Title: DDX5 (Probable ATP-dependent RNA helicase DDX5) in Homo sapiens [P17844] (entries 1 to 262 of 1312)

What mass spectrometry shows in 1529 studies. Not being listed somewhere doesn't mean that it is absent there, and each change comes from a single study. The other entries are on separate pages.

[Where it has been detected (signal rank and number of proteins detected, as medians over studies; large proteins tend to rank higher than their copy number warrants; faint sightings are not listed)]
Flp-In T-REx 293 cells  #22 of 8300 (1 study)
CD8+ CAR-T cells  #29 of 6400 (1 study)
PSN1 cells  #45 of 8900 (1 study)
OCI-Ly1 cells  #44 of 7900 (1 study)
SF188 cells  #28 of 2800 (1 study)
LP-1 cells  #49 of 8100 (1 study)
KYSE-270 cells  #51 of 8300 (1 study)
hESC-derived organoids  #48 of 7200 (1 study)
OPM-2 cells  #52 of 8100 (1 study)
bladder cancer cell lines  #43 of 4900 (1 study)
LUHMES cells  #43 of 4700 (2 studies, 38 to 48)
SK-N-BE(2) cells (Homo sapiens with Human alphaherpesvirus 3)  #48 of 5600 (1 study)
embryoid bodies  #56 of 7200 (1 study)
CHP-212 cells  #31 of 1900 (1 study)
KM12 cells  #53 of 5500 (2 studies, 18 to 88)
SD-1 cells  #57 of 5700 (1 study)
UT-7 cells  #60 of 5900 (1 study)
MM6 cells  #61 of 5900 (1 study)
1321N1 cells  #89 of 11000 (1 study)
KM12L4a cells  #66 of 5600 (1 study)
RS4;11 cells  #69 of 5800 (1 study)
EGI-1 cells  #69 of 5800 (1 study)
ML-2 cells  #70 of 5800 (1 study)
EOL-1 cells  #71 of 5900 (1 study)
SIG-M5 cells  #71 of 5800 (1 study)
RC-K8 cells  #86 of 7800 (1 study)
PL-21 cells  #74 of 5700 (1 study)
KG-1 cells  #76 of 6000 (1 study)
LS1034 cells  #87 of 7900 (1 study)
SET-2 cells  #76 of 5900 (1 study)
trophectoderm-like cells  #94 of 8600 (1 study)
PLB-985 cells  #78 of 5900 (1 study)
EA.hy926 cells  #90 of 7900 (2 studies, 45 to 140)
gastric cancer cell lines  #89 of 7500 (1 study)
HEK293T cells (Homo sapiens with Severe acute respiratory syndrome coronavirus 2)  #75 of 5200 (1 study)
iPSC-derived cardiac cells  #86 of 6800 (1 study)
RH36 cells  #68 of 4300 (1 study)
HEL92.1.7 cells  #80 of 5800 (1 study)
WM239A cells  #89 of 7200 (1 study)
RD cells (Homo sapiens with Enterovirus A71)  #54 of 2600 (1 study)
PEO1 cells  #84 of 6300 (1 study)
RD cells  #94 of 7700 (2 studies, 92 to 95)
gingival epithelial cells  #36 of 1100 (1 study)
293T cells (Homo sapiens with Severe acute respiratory syndrome coronavirus 2)  #94 of 7600 (1 study)
OV231 cells  #92 of 7200 (1 study)
cancer cell lines  #90 of 6900 (2 studies, 33 to 150)
1BR3-hTERT cells  #94 of 7400 (1 study)
JeKo-1 cells  #82 of 5500 (1 study)
H9 embryonic stem cells  #75 of 4600 (1 study)
MD55A3 cells  #98 of 7700 (1 study)
C1R cells  #53 of 2200 (1 study)
SU.86.86 cells  #100 of 7900 (1 study)
A549 cells (Homo sapiens with Human adenovirus C serotype 5)  #85 of 5600 (1 study)
Merkel cell carcinoma xenograft tumor (Homo sapiens with Mus musculus)  #120 of 11000 (1 study)
SKM-1 cells  #92 of 6000 (1 study)
Mono-Mac-6 cells  #92 of 6000 (1 study)
Expi293F cells  #70 of 3400 (1 study)
TEX cells  #100 of 6800 (1 study)
embryonic stem cells  #100 of 7100 (6 studies, 43 to 450)
SW480 cells  #99 of 6500 (9 studies, middle half 94 to 130)
SW620 cells  #88 of 5000 (6 studies, 54 to 140)
OCI-AML5 cells  #95 of 5900 (1 study)
stem cell-derived cerebral organoids  #93 of 5600 (1 study)
MOLT-4 cells  #94 of 5600 (2 studies, 44 to 140)
C-28/I2 cells  #78 of 3800 (1 study)
prostate cancer cells  #85 of 4500 (4 studies, 61 to 570)
HAP1 cells  #110 of 7000 (11 studies, middle half 92 to 130)
KG-1a cells  #100 of 6000 (1 study)
A549-hACE2 cells (Homo sapiens with Severe acute respiratory syndrome coronavirus 2)  #110 of 6700 (1 study)
HPB-ALL cells  #75 of 3200 (1 study)
VM-Cub-1 cells  #65 of 2400 (1 study)
breast cell lines  #65 of 2300 (1 study)
ME-1 cells  #100 of 5800 (1 study)
CuFi-5 cells  #83 of 3700 (1 study)
OVCAR-3 cells  #120 of 7300 (3 studies, 91 to 210)
451Lu cells  #89 of 4000 (1 study)
A549-hACE2 cells  #120 of 6700 (1 study)
NALM-6 cells  #130 of 8100 (1 study)
BPH1 cells  #58 of 1600 (1 study)
HSMM-C3 cells  #94 of 4100 (1 study)
RKO cells  #110 of 5200 (9 studies, middle half 89 to 190)
HLE-B3 cells  #100 of 4600 (1 study)
SK-N-SH cells (Homo sapiens with Severe acute respiratory syndrome coronavirus 2)  #100 of 4600 (1 study)
COR-L24 cells  #140 of 8500 (1 study)
HSC-6 cells  #87 of 3200 (1 study)
T2 cells  #100 of 4700 (1 study)
NCI-H660 cells  #150 of 9500 (1 study)
HT-29 cells  #130 of 7100 (6 studies, 97 to 220)
TT cells  #140 of 8100 (1 study)
Flp-In 293 cells  #140 of 7700 (1 study)
NCH82 cells  #80 of 2600 (1 study)
neural stem cell spheroids  #81 of 2600 (1 study)
A549 cells (Homo sapiens with Influenza A virus)  #130 of 7100 (4 studies, 75 to 290)
SK-MEL-147 cells  #140 of 8000 (1 study)
iPSC-derived dopaminergic neurons  #150 of 8800 (1 study)
U1 cells (Homo sapiens with Human immunodeficiency virus 1)  #130 of 6400 (1 study)
lymphoma cell lines  #160 of 9100 (1 study)
Ewing sarcoma xenograft tumors (Homo sapiens with Mus musculus)  #120 of 5600 (1 study)
pluripotent stem cells  #120 of 5600 (1 study)
C-33 A cells  #61 of 1400 (1 study)
Ramos cells  #110 of 4500 (5 studies, 79 to 530)
PC-3 and PC-3M cells  #85 of 2600 (1 study)
N/TERT-1 keratinocytes  #140 of 6900 (1 study)
1411H cells  #76 of 2100 (1 study)
OCI-AML3 cells  #110 of 4300 (3 studies, 58 to 240)
NCI-H23 cells  #120 of 5400 (2 studies, 82 to 160)
THP-1 cells (Homo sapiens with Semliki Forest virus)  #120 of 4900 (1 study)
D283 Med cells  #170 of 9600 (1 study)
Burkitt lymphoma tumor  #120 of 4900 (1 study)
stem cell-derived islets  #120 of 4700 (1 study)
SEM cells  #160 of 8100 (1 study)
SaOS-2 cells  #140 of 7000 (1 study)
Huh7 cells (Homo sapiens with Severe acute respiratory syndrome coronavirus 2)  #130 of 5900 (2 studies, 130 to 140)
SCC13 cells  #110 of 4400 (1 study)
SKOV3-IP1 cells  #140 of 6300 (1 study)
UM-UC-3 cells  #110 of 4100 (2 studies, 91 to 130)
cultured breast cell line  #150 of 6900 (1 study)
A549 cells (Homo sapiens with Influenza B virus)  #130 of 5300 (1 study)
induced pluripotent stem cells  #150 of 7000 (20 studies, middle half 64 to 160)
2102Ep cells  #100 of 3200 (1 study)
colorectal adenoma  #130 of 5200 (2 studies, 120 to 140)
pluripotent stem cell-derived neurons  #110 of 4100 (1 study)
LS174T cells  #120 of 4700 (2 studies, 77 to 170)
activated CD4+ T cells  #110 of 3400 (1 study)
HBLAK cells  #90 of 2400 (1 study)
cultured cancer cells  #170 of 8300 (1 study)
THP-1 macrophages (Homo sapiens with Vaccinia virus)  #160 of 7200 (1 study)
brain microvascular endothelial cells  #130 of 4900 (5 studies, 120 to 340)
SH-SY5Y cells  #160 of 7100 (16 studies, middle half 75 to 190)
OECM-1 cells  #150 of 6700 (1 study)
OMM2.3 cells  #110 of 3300 (1 study)
LS180 cells  #200 of 11000 (1 study)
BJ-5ta cells  #150 of 6400 (1 study)
ACHN cells  #110 of 3400 (1 study)
NCI-H1650 cells  #110 of 3300 (1 study)
CHLA-266 cells  #100 of 2700 (1 study)
MIA PaCa-2 cells  #140 of 5000 (12 studies, middle half 97 to 230)
HEK293T cells  #130 of 4500 (49 studies, middle half 81 to 260)
ERα-CALUX cells  #130 of 4700 (1 study)
HCT116 cells  #140 of 4900 (33 studies, middle half 100 to 180)
OCI-AML2 cells  #140 of 5200 (2 studies, 100 to 180)
MDA-MB-435 cells  #87 of 2000 (1 study)
urothelial tumoroids  #120 of 3800 (1 study)
Ewing sarcoma cells  #170 of 7300 (1 study)
chronic lymphocytic leukemia cells  #120 of 3800 (3 studies, 120 to 560)
NT2 cells  #150 of 6100 (2 studies, 130 to 180)
BLM cells  #170 of 7700 (1 study)
acute myeloid leukemia cells  #130 of 4300 (1 study)
MEG-01 cells  #170 of 7300 (2 studies, 89 to 250)
DU145 cells  #160 of 6200 (2 studies, 140 to 180)
Jurkat cells  #130 of 4400 (19 studies, middle half 110 to 190)
colon cancer cells  #160 of 6100 (1 study)
iPSC-derived neural cells  #180 of 8300 (1 study)
fibroblasts (Homo sapiens with Human betaherpesvirus 5)  #170 of 6900 (1 study)
pheochromocytoma cells  #120 of 3600 (1 study)
urothelial tumor cells  #120 of 3700 (1 study)
thymus  #110 of 3100 (1 study)
MO3.13 cells  #88 of 1800 (4 studies, 40 to 280)
giant cell tumor of bone cells  #170 of 7000 (1 study)
DLD-1 cells  #130 of 3800 (9 studies, middle half 84 to 140)
gingival fibroblasts (Homo sapiens with Human alphaherpesvirus 1)  #150 of 5200 (1 study)
HEK293 cells  #150 of 5200 (53 studies, middle half 88 to 210)
NT2-D1 cells  #150 of 4800 (1 study)
MAST109 cells  #200 of 8700 (1 study)
U251 cells  #160 of 5400 (3 studies, 80 to 240)
HaCaT cells (Homo sapiens with Human alphaherpesvirus 1)  #160 of 5800 (1 study)
HK-2 cells (Homo sapiens with Severe acute respiratory syndrome coronavirus 2)  #140 of 4300 (1 study)
ECRF24 cells  #120 of 3300 (1 study)
U2OS cells  #150 of 4800 (20 studies, middle half 90 to 210)
iPSC-derived myoblasts  #160 of 5700 (1 study)
T-ALL cells  #150 of 4800 (2 studies, 45 to 260)
induced neurons  #170 of 5900 (5 studies, 62 to 320)
osteosarcoma cells  #180 of 7100 (1 study)
induced regulatory T cells  #130 of 3500 (1 study)
P12-ICHIKAWA cells  #130 of 3300 (1 study)
NB4 cells  #160 of 4900 (2 studies, 96 to 220)
Kasumi-1 cells  #150 of 4500 (3 studies, 100 to 170)
medulloblastoma tumor  #200 of 8300 (1 study)
neural stem cells  #210 of 8400 (2 studies, 150 to 260)
K562 cells  #170 of 5900 (24 studies, middle half 110 to 280)
MelJuSo cells  #160 of 5000 (2 studies, 87 to 230)
VL-17A cells  #180 of 6100 (1 study)
A375 cells  #170 of 5600 (16 studies, middle half 86 to 240)
Hs 578T cells  #170 of 5600 (2 studies, 120 to 220)
BEAS-2B cells  #110 of 2500 (3 studies, 110 to 430)
N/TERT keratinocytes  #160 of 4700 (1 study)
SUP-T1 cells  #120 of 2700 (2 studies, 110 to 130)
VCaP cells  #190 of 7100 (1 study)
KMS-34 cells  #160 of 4700 (1 study)
HPDE cells  #120 of 2500 (1 study)
Purkinje cells  #140 of 3400 (1 study)
293T cells  #170 of 5400 (2 studies, 100 to 240)
SNU-C5 cells (Homo sapiens with Escherichia coli)  #220 of 9100 (1 study)
iPSC-derived neurons  #190 of 6800 (6 studies, 18 to 380)
SK-MEL-28 cells  #190 of 7000 (2 studies, 120 to 270)
T-REx-293 cells  #200 of 7100 (2 studies, 68 to 330)
Mast97 cells  #220 of 8700 (1 study)
SeAx cells  #140 of 3500 (1 study)
tumor pericytes  #180 of 5600 (1 study)
SW1710 cells  #120 of 2500 (1 study)
A549 cells  #190 of 6200 (31 studies, middle half 120 to 280)
SNU-C5 cells  #220 of 8000 (1 study)
bone marrow stromal stem cells  #150 of 3700 (1 study)
MM.1S cells  #180 of 5600 (8 studies, middle half 91 to 340)
NUGC cells  #120 of 2200 (1 study)
KARPAS-45 cells  #140 of 3400 (1 study)
A1847 cells  #160 of 4400 (1 study)
MCF7 cells  #160 of 4100 (38 studies, middle half 96 to 250)
NCI-H1975 cells  #190 of 5500 (2 studies, 130 to 240)
SW48 cells  #150 of 3400 (1 study)
LM2 cells  #220 of 7400 (1 study)
HFFF2 cells (Homo sapiens with Human betaherpesvirus 5)  #210 of 6800 (1 study)
cortical plate  #130 of 2600 (1 study)
MEL202 R625G-DEG cells  #230 of 7900 (1 study)
NLF cells  #150 of 3600 (1 study)
HSB-2 cells  #150 of 3300 (1 study)
PL45 cells  #130 of 2500 (1 study)
CD4+ CAR-T cells  #180 of 5100 (1 study)
A549 cells (Homo sapiens with Severe acute respiratory syndrome coronavirus 2)  #160 of 4100 (4 studies, 120 to 260)
T24 cells  #170 of 4400 (4 studies, 70 to 220)
A549-ACE2 cells (Homo sapiens with Severe acute respiratory syndrome coronavirus 2)  #200 of 5700 (3 studies, 66 to 320)
SCC-25 cells  #150 of 3300 (1 study)
CD4+ T cells  #190 of 5200 (4 studies, 23 to 450)
KM12C cells  #220 of 6800 (1 study)
AC16 cells (Homo sapiens with Severe acute respiratory syndrome coronavirus 2)  #170 of 4400 (1 study)
BE(2)-C cells  #190 of 5400 (2 studies, 170 to 220)
MV4-11 cells  #210 of 6300 (6 studies, 93 to 510)
H1792 cells  #140 of 2900 (1 study)
SK-N-SH cells  #150 of 3300 (1 study)
SUM159PT cells  #200 of 5600 (6 studies, 93 to 610)
HEL cells  #200 of 5500 (1 study)
A549-ACE2 cells (Homo sapiens with Severe acute respiratory syndrome-related coronavirus)  #200 of 5700 (1 study)
pancreatic cancer cells  #210 of 6300 (3 studies, 100 to 380)
A549-ACE2 cells  #200 of 5700 (3 studies, 65 to 350)
OV81.2 cells  #230 of 7200 (1 study)
Huh1 cells  #200 of 5900 (2 studies, 200 to 210)
WaGa cells (Homo sapiens with Merkel cell polyomavirus)  #170 of 4200 (1 study)
SUIT-2 cells  #130 of 2300 (2 studies, 110 to 140)
Caki-2 cells  #120 of 2100 (2 studies, 120 to 130)
QBI-293 cells  #220 of 7000 (1 study)
hematopoietic stem cells  #160 of 3500 (1 study)
HEK293 Flp-In cells  #250 of 8400 (1 study)
HFE cells  #110 of 1700 (1 study)
SCaBER cells  #200 of 5400 (1 study)
NBL-S cells  #170 of 3900 (1 study)
SK-N-BE(2) cells  #220 of 6600 (2 studies, 67 to 380)
MKN cells  #130 of 2200 (1 study)
SW1463 cells  #260 of 8600 (1 study)
PC-3 cells  #200 of 5200 (9 studies, middle half 120 to 260)
MDA-MB-468 cells  #210 of 5600 (5 studies, 120 to 460)
H4 cells  #200 of 5100 (1 study)
low-grade serous ovarian carcinoma cell lines  #210 of 5500 (1 study)
iPSC-derived neuronal cells  #250 of 7600 (1 study)
CCRF-CEM cells  #170 of 3600 (1 study)
RPMI-8226 cells  #200 of 4900 (3 studies, 190 to 510)
Panc 10.05 cells  #210 of 5500 (1 study)
MOLT-16 cells  #160 of 3400 (1 study)
HK-2 cells  #190 of 4600 (2 studies, 190 to 200)
PEER cells  #170 of 3400 (1 study)
WM-266-4 cells  #140 of 2500 (1 study)
A431/CCKBR cells  #170 of 3500 (1 study)
MOLM-13 cells  #200 of 4800 (4 studies, 120 to 280)